Title: Heart metabolites in 24- versus 3-month-old male C57BL/6NCrl mice

Whole hearts from male C57BL/6NCrl mice aged 24 or 3 months were snap-frozen and analysed by targeted LC-MS/MS on a triple quadrupole in negative ion mode. Hydroxyproline is a marker of collagen turnover. Argininosuccinate and citrulline are intermediates in arginine synthesis.

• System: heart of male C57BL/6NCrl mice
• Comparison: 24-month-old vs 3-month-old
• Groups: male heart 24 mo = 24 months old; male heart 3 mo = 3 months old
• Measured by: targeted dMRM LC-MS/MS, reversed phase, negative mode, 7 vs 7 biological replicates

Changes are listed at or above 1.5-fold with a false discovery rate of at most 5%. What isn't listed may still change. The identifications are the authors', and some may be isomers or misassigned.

Of 115 compounds tested, 10 were higher and 10 lower in “male heart 24 mo” than in “male heart 3 mo”.

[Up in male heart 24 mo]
• Argininosuccinic acid — 2.7-fold
• Uracil — 2.2-fold
• Adenylosuccinic acid — 2.1-fold
• Kynurenine — 2-fold
• Xanthine — 1.9-fold
• Uridine — 1.9-fold
• dAMP — 1.9-fold
• Hypoxanthine — 1.9-fold
• 3-Hydroxybutyric acid — 1.7-fold
• Cytidine — 1.7-fold

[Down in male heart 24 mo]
• trans-4-Hydroxyproline — 3.7-fold
• CTP — 3-fold
• dTTP — 2.5-fold
• 2-Aminoadipic acid — 2.2-fold
• 4-Hydroxyglutamic acid — 2-fold
• Citrulline — 1.8-fold
• UDP — 1.8-fold
• IDP — 1.6-fold
• dGDP or ADP — 1.5-fold
• CDP — 1.5-fold

Old hearts show less trans-4-hydroxyproline and lower levels of several nucleoside di- and triphosphates (CTP, dTTP, UDP, CDP). Nucleosides and free bases such as uracil, uridine, hypoxanthine and xanthine rise. Together this suggests a shift from nucleotides toward their breakdown products.